Title: Venom proteome of neonate female Brazilian lancehead (Bothrops moojeni)

This pool combines venom milked from newborn female Bothrops moojeni, a medically important Brazilian pit viper. It was analysed by label-free data-independent LC-MS/MS. The aim was to follow how venom composition shifts with age, since juvenile bites are associated mainly with coagulation effects and adult bites with local tissue damage.

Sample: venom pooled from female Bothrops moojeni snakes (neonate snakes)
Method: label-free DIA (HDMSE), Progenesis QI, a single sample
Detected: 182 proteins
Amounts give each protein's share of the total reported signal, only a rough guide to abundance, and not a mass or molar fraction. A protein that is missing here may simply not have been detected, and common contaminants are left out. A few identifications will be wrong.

gene or accession	protein	abundance (%)
P82114	Basic phospholipase A2 homolog MjTX-I	9.4
A0A1L8D646	Snake venom metalloproteinase	8
A0A1L8D689	Snake venom metalloproteinase	7.8
P0DMH0	Basic phospholipase A2 Bfon11	4.8
C0HJU2	Snake venom metalloproteinase BpMP-1	4.7
Q5W959	Snake venom serine protease HS114	3.8
A0A1L8D674	BATXSVSP6	3.4
C5H5D2	Zinc metalloproteinase-disintegrin-like batroxstatin-1	3.3
A0A1L8D651	Snake venom vascular endothelial growth factor toxin	3.2
A0A1L8D5Z7	BATXPLA2	2.6
A0A1L8D5T9	BATXSVSP20	2.5
P86453	Basic phospholipase A2 homolog BaTX	2.1
A0A1L8D5Z3	BATXSVMPII4	2.1
A0A2H4N390	Snake venom metalloproteinase BmooMPalpha-I-like isoform	1.6
Q7T1T5	Metalloprotease BOJUMET II	1.6
A0A1L8D620	BATXSVSP1	1.5
C0L2W4	Hyaluronidase	1.5
X2L4E2	L-amino acid oxidase	1.4
P04971	Thrombin-like enzyme batroxobin	1.3
P24605	Basic phospholipase A2 homolog 2	1.2
E3UJL2	MP_III3 SVMP	1.1
A0A1L8D657	BATXCTL9	1.1
A0A2H4N3D3	C-type lectin isoform 1	1.1
E3UJL8	MP_IIx2 SVMP	1
P86092	Zinc metalloproteinase leucurolysin-B	0.94
A0A1L8D5X6	Snake venom metalloproteinase	0.92
A0A1L8D691	Snake venom metalloproteinase	0.87
P0DJ86	Thrombin-like enzyme leucurobin	0.83
A0A1L8D667	Snake venom 5'-nucleotidase	0.79
A0A1L8D638	BATXCTL32	0.72
A0A1L8D677	Snake venom metalloproteinase	0.67
A0A1L8D6B7	BATXPDE1	0.66
Q8AXY1	Acidic phospholipase A2 BthA-1	0.6
A0A1L8D5Y8	BATXSVMPI6	0.58
A0A1L8D644	BATXCTL30	0.56
A0A1L8D5V7	Snake venom metalloproteinase	0.56
A0A1L8D658	BATXSVSP12	0.55
B1A4P7	Phospholipase A2 inhibitor clone 04	0.53
A0A1L8D673	Cysteine-rich Venom Protein Moojin	0.5
A0A1L8D661	BATXCTL12	0.49
Q6JK69	Phospholipase A2 homolog 1	0.48
P83512	Snake venom metalloproteinase BaP1	0.47
A0A1L8D5X7	Snake venom metalloproteinase	0.47
A0A1L8D5U8	BATXSVSP7	0.45
E3UJL9	MP_IIx3 SVMP	0.42
A0A1L8D5X3	Snake venom metalloproteinase	0.41
P0C7B1	Zinc metalloproteinase-disintegrin-like BaG	0.41
A0A1L8D5W4	BATXSVSP3	0.4
C0HJP9	Phospholipase A2 3	0.4
A0A1L8D6F1	BATXCTL1	0.4
Q9PVE3	Basic phospholipase A2 homolog M1-3-3	0.39
A0A1L8D6G9	BATXCTL18	0.39
A0A1L8D619	BATXCTL35	0.37
A0A1L8D5X4	Snake venom metalloproteinase	0.37
A0A1L8D5W3	BATXSVSP15	0.36
A0A1L8D5W5	BATXSVSP5	0.34
Q7T1M4	Bradykinin-potentiating/C-type natriuretic peptide isoform 1	0.34
Q7T1T4	Snake venom metalloproteinase BjussuMP-2	0.31
A0A1L8D675	BATXSVMPII5	0.29
A0A2H4N395	Phospholipase B-like	0.27
I2DAL6	Putative phospholipase A2-like myotoxin Myo-II	0.27
A0A1L8D5V4	BATXSVSP13	0.27
Q9PRY7	C-type lectin BjL	0.26
A0A1L8D630	BATXCTL42	0.24
P0DJJ6	Snake venom metalloproteinase BleucMP	0.22
P0C6S0	Snake venom metalloproteinase BnP1	0.22
A0A1L8D6A2	BATXCTL23	0.22
A0A1L8D626	BATXSVSP19	0.21
C5H5D4	Zinc metalloproteinase-disintegrin-like batroxstatin-3	0.21
A0A1L8D631	BATXCTL26	0.2
P81824	Platelet-aggregating proteinase PA-BJ	0.19
A0A1L8D6A9	BATXSVMPII2	0.19
A0A1L8D5V8	Snake venom metalloproteinase	0.19
A0A1L8D645	BATXCTL19	0.17
E3UJL0	MP_III1 SVMP	0.17
E3UJL1	MP_III2 SVMP	0.17
Q8AY75	Calglandulin	0.17
Q6TGQ9	L-amino-acid oxidase BjussuLAAO-I	0.17
A0A1L8D639	BATXCTL29	0.17
A0A1L8D610	BATXSVSP11	0.15
Q9I9R4	Snake venom metalloproteinase neuwiedase	0.15
E3UJL7	MP_IIx1 SVMP	0.15
K4LLQ2	Thrombin-like enzyme barnettobin	0.15
A0A1L8D650	BATXCTL27	0.13
A0A1L8D6A0	Snake venom metalloproteinase	0.11
Q98UF9	Zinc metalloproteinase-disintegrin-like HF3	0.11
A0A1L8D615	Amine oxidase	0.11
Q6TGQ8	L-amino-acid oxidase BmooLAAO-I	0.1
P22029	Snaclec botrocetin subunit alpha	0.1
A0A1L8D633	Snake venom metalloproteinase	0.094
A0A1L8D5V6	BATXVEGF5	0.092
Q9PSM5	Snaclec GPIB-binding protein subunit beta	0.091
A0A1L8D6E6	BATXCTL34	0.09
Q1PHZ4	Zinc metalloproteinase-disintegrin-like BjussuMP-1	0.081
A0A1L8D621	BATXKUN1	0.078
Q0NZX8	Zinc metalloproteinase-disintegrin-like bothrojarin-3	0.077
A0A1L8D5Z6	BATXSVMPII3	0.075
A0A1S6K7T1	Atroxlysin-III	0.073
P81243	Acidic phospholipase A2	0.073
P86456	Acidic phospholipase A2 SpII RP4	0.071
A0A2D1UXN7	Acidic myotoxic phospholipase A2	0.07
A0A1L8D652	Waprin 1	0.067
Q5XUW8	Zinc metalloproteinase/disintegrin	0.06
P85420	Snake venom metalloproteinase atroxlysin-1	0.06
A0A1L8D623	BATXCTL36	0.06
A0A1L8D668	BATXSVSP2	0.058
O93523	Zinc metalloproteinase-disintegrin-like bothropasin	0.057
A0A1L8D5V0	BATXSVSP8	0.054
P0C930	Snaclec bothroinsularin subunit beta	0.05
Q90249	Basic phospholipase A2 homolog bothropstoxin-I	0.05
P45881	Basic phospholipase A2 homolog bothropstoxin-II	0.04
A0A1L8D6E3	BATXCTL11	0.04
A0A1L8D5V3	BATXSVSP14	0.038
P0C6S1	Snake venom metalloproteinase BnP2	0.038
P0DL29	Snake venom metalloproteinase BpirMP	0.038
C5H5D3	Zinc metalloproteinase-disintegrin-like batroxstatin-2	0.037
P86907	Acidic phospholipase A2	0.037
Q0NZX7	Zinc metalloproteinase-disintegrin-like bothrojarin-4	0.036
P22030	Snaclec botrocetin subunit beta	0.036
Q9I834	Basic phospholipase A2 homolog myotoxin II	0.035
P86970	C-type lectin BpLec	0.033
A0A1L8D624	BATXCTL50	0.031
A0A1L8D664	BATXSVSP16	0.031
B5AR80	L-amino-acid oxidase	0.031
Q8QG86	Snake venom serine protease BITS01A	0.031
A0A1L8D656	Snake venom metalloproteinase	0.03
A0A1L8D659	BATXCTL17	0.029
A0A1L8D5X1	Snake venom metalloproteinase	0.028
A0A1L8D5R9	BATXSVSP17	0.027
A0A1L8D605	BATXPLA6	0.025
A0A1L8D6C4	BATXPLA4	0.023
P0C8M1	Basic phospholipase A2 BmTX-I	0.022
A0A1L8D649	BATXSVMPII7	0.021
A0A1L8D6A8	BATXSVMPI4	0.019
P84035	Snake venom metalloproteinase basparin-A	0.018
Q8QG87	Acidic phospholipase A2 BITP01A	0.017
P0CG03	Thrombin-like enzyme bhalternin	0.017
A0A1L8D5U5	BATXVEGF4	0.017
P86389	Acidic phospholipase A2 2	0.016
A0A1L8D611	BATXPLA3	0.016
C9DPL5	Acidic phospholipase A2 BpirPLA2-I	0.012
A0A1L8D5Z1	Snake venom metalloproteinase	0.011
Q072L5	Zinc metalloproteinase/disintegrin	0.011
A0A1L8D647	BATXCTL5	0.011
Q7T1T3	Metalloprotease BOJUMET III	0.01
Q8UVG0	Zinc metalloproteinase-disintegrin-like berythractivase	0.0094
O13069	Thrombin-like enzyme KN-BJ 2	0.009
E3UJL3	MP_I1 SVMP	0.0081
Q7T229	Snake venom serine protease homolog	0.0081
P20474	Basic phospholipase A2 myotoxin I	0.0079
A0A1L8D6B9	BATXCTL31	0.0071
Q2HZ28	Acidic phospholipase A2 BE-I-PLA2	0.0061
ECEL1	Endothelin converting enzyme-like protein 1	0.006
A0A1L8D666	Snake venom metalloproteinase	0.0057
A0A1L8D6C9	BATXCTL21	0.0049
P07517	Phospholipase A2 CB1 precursor (EC 3.1.1.4) (Croto	0.0048
A0A0K2JNB8	Snake venom metalloproteinase	0.0045
A0A1L8D5W6	Snake venom metalloproteinase	0.0042
Q90X23	Snake venom vascular endothelial growth factor toxin	0.004
U5YCR8	Snake venom serine protease pictobin	0.004
P0C7A9	Snake venom metalloproteinase bothrojaractivase	0.0032
A0A1L8D600	BATXSVMPII1	0.0032
P0DJC8	Snaclec aspercetin subunit alpha	0.003
Q0NZY0	Zinc metalloproteinase-disintegrin-like bothrojarin-1	0.003
Q5W958	Snake venom serine protease homolog HS120	0.0029
A0A1L8D6E9	BATXCTL38	0.0022
P84907	Snake venom metalloproteinase leucurolysin-A	0.0019
QPCT	Glutaminyl-peptide cyclotransferase	0.0015
Q5W960	Snake venom serine protease HS112	0.0015
E3UJL5	MP_IIb1 SVMP	0.0014
A0A1L8D5U3	BATXSVSP18	0.0011
P0C616	Basic phospholipase A2 homolog 4a	0.00099
TRAF6	TNF receptor-associated factor 6	0.00093
P30431	Zinc metalloproteinase-disintegrin-like jararhagin	0.00073
A0A1L8D6H4	BATXCTL4	0.00061
A0A1L8D654	BATXCTL20	0.00055
P0CC17	L-amino-acid oxidase	0.00043
bot-2A	Botrocetin-2 alpha	0.00034
Q56EB1	Snaclec bothrojaracin subunit alpha	0.00034
Q6IWF1	Snake venom serine protease BthaTL	0.000094
A0A1L8D5Z4	BATXPLA1	0.000026
G3DT18	Acidic phospholipase A2 BmooPLA2	0.0000088

Highest-ranked are the Lys49-type phospholipase A2 homolog MjTX-I, a myotoxin first described from this species, and several metalloproteinases. Serine proteases, including thrombin-like enzymes such as batroxobin, C-type lectins, hyaluronidase and L-amino acid oxidase are also detected. Most identifications are matched to homologs from other Bothrops species, chiefly B. atrox.